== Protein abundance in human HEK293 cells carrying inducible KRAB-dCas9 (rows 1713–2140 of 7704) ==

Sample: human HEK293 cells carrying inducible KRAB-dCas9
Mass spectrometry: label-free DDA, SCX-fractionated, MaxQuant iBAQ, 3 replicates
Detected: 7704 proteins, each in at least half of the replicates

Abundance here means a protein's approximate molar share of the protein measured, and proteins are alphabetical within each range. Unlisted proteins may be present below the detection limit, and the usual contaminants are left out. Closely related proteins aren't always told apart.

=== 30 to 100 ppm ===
AAR2; ACAD9; ACBD3; ACSL3; ADD3; AFDN; AGL; AMPD2; AP1B1; AP3B1.
APIP; ARFGAP1; ARHGAP1; ARL2BP; ARMCX3; ARPC5L; ARPP19; ATG3; AURKB; B2M.
BAZ1B; BCAT1; BET1; BICD2; BID; BLVRA; BMS1; BRD2; BRD4; C11orf98.
CALD1; CAPN2; CCAR1; CCDC6; CD2AP; CD44; CDC123; CDC26; CDC73; CDK11B.
CEBPZ; CENPQ; CENPV; CFAP100; CFAP298; CGGBP1; CHAC2; CHCHD1; CHMP2A; CHMP2B.
CIAO2B; CISD2; CLUH; CMC1; CNOT1; CNOT9; COA4; COPG2; COPS9; CORO1B.
CPSF3; CRK; CRTAP; CRYZ; CSK; CSNK1A1/CSNK1A1L; CSTF1; CSTF2; CTNNA1; CTNNBL1.
CTSA; CTSB; CUL3; CYP51A1; DCAF13; DCTN1; DCTN3; DDAH1; DDI2; DDRGK1.
DDX10; DDX23; DDX49; DDX50; DDX52; DDX54; DEPTOR; DHCR7; DHX36; DNAJA3.
DNAJC19; DPP3; DPYSL2; DPYSL3; DUSP9; EBP; EDC3; EHD4; EIF2AK2; EIF2B2.
EIF2B4; EIF2B5; EIF4G3; ELP1; EMC2; EMC3; EPB41; EPHX1; ERI3; EXOSC1.
EXOSC10; EXOSC7; EXOSC8; EXOSC9; FAF2; FAM136A; FAM3C; FAM98A; FBLL1; FCF1.
FKBP10; FUBP3; G6PD; GABPA; GAPVD1; GARRE1; GEMIN4; GEMIN6; GHITM; GID8.
GINS2; GINS3; GLA; GMNN; GNAI3; GNAS; GNB2; GPHN; GRSF1; GSS.
GTF2E2; GTF2F1; GTF3C5; GULP1; HBS1L; HEXB; HGS; HMGN4; HSD17B11; HSPA14.
HSPB1; IDI1; IFT25; IFT27; IGF2R; ILKAP; IMP3; IMP4; IMPA1; IPO11.
ISYNA1; ITGB1; IVD; KIF22; KIFBP; KPNA1; KPNA3; KYAT3; LACTB2; LAMTOR4.
LGALS3; LIPA; LPCAT1; LRPAP1; LSM12; LTV1; LZTFL1; MACROD1; MAGT1; MAK16.
MAP1B; MAP1LC3B/MAP1LC3B2; MAP2K2; MAPK3; MCCC2; MDN1; ME2; MEMO1; MIEN1; MIPEP.
MIX23; MLLT11; MORF4L1; MPC2; MPDU1; MPI; MRI1; MRPL1; MRPL10; MRPL18.
MRPL19; MRPL20; MRPL22; MRPL37; MRPL4; MRPL46; MRPL48; MRPL50; MRPL55; MRPL9.
MRPS14; MRPS17; MRPS21; MRPS31; MRPS35; MRPS5; MSI1; MT-ND1; MTRR; MTX2.
MXRA7; NAA20; NAA25; NCDN; NCLN; NDRG3; NDUFA3; NDUFA6; NDUFB7; NDUFC1.
NEDD8; NELFE; NFYC; NHERF1; NIBAN2; NIF3L1; NKRF; NLE1; NLN; NNT.
NOB1; NOL11; NOP53; NSDHL; NT5C; NT5DC2; NUBP2; NUDT1; NUDT11; NUFIP2.
NUP160; NUP205; NUP58; NUP85; NUP98; NXF1; NXT1; OSBPL9; OSGEP; P4HA1.
PAIP1; PCID2; PCYOX1; PDE12; PDE6D; PDS5A; PDXP; PEG10; PHF10; PKN2.
PLD3; PLIN3; PLOD1; PLOD2; PM20D2; PMVK; POLD1; POLDIP2; POLR1C; POLR2D.
POLR2K; PPA2; PPHLN1; PPP1CB; PPP1R8; PPP2CA; PPP2R1B; PPP6R3; PQBP1; PRKACA.
PRKAR1A; PRKCD; PRMT3; PRRC2C; PSMG2; PSMG3; PSPH; PTCD1; PTGR2; PTPA.
PTPN1; PTRH2; PTRHD1; PUM1; PUM3; RAB18; RAB35; RAB9A; RAD50; RAP1B/RAP1BL.
RAVER1; RBFOX2; RBM17; RBM22; RBM34; RBM42; RHOB; RIOK1; RIOX2; RNASEH2C.
RNF181; RNF2; RPL26L1; RPP25L; RPRD1A; RRP7A; RRP9; RSU1; RTN4; SACM1L.
SAMHD1; SART1; SART3; SCCPDH; SCO1; SDF4; SEC23IP; SEC63; SEH1L; SENP3.
SH3BGRL; SHQ1; SIGMAR1; SLC25A1; SLC25A22; SLC35A4; SMAD4; SMARCA4; SMARCB1; SMARCD2.
SMPD4; SMS; SNX27; SNX5; SON; SPAG7; SPAG9; SREK1; SRPRA; SRRM2.
STAM; STAMBP; STAT1; STEEP1; STK4; SULT1A4/SULT1A3; SUPT6H; SUPV3L1; SURF6; SYPL1.
TACO1; TBL1XR1; TBL2; TBL3; TBRG4; TELO2; TERF2IP; TFCP2; THOC6; THUMPD1.
TIA1; TIGAR; TIMM23/TIMM23B; TK1; TLE3; TMEM11; TMEM43; TMOD3; TPMT; TRIR.
TTC4; TWF2; UBA3; UBA6; UBE2G1; UBE2O; UBE2Z; UBLCP1; UGP2; UNC45A.
UQCC6; UQCR10; URM1; USO1; USP10; UTP11; UTP14A; UTP18; UTP3; UTP6.
VPS4B; WDR26; WDR3; WDR46; WDR74; WDR75; XPNPEP1; XPO7; XRN2; YARS2.
YIPF5; YRDC; YY1; ZC3HAV1; ZMAT2; ZNF598; ZNF622; ZPR1.